PS 14:1_16:0

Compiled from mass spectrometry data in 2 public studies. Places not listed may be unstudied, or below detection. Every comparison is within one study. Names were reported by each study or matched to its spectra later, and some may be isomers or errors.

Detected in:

- Bliley cells (Canis lupus familiaris) [1 study]
- CMT27 cells (Canis lupus familiaris) [1 study]
- DH82 cells (Canis lupus familiaris) [1 study]
- Tyler1 cells (Canis lupus familiaris) [1 study]

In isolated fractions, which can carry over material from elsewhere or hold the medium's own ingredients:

- skeletal muscle, mitochondria (Mus musculus) [1 study]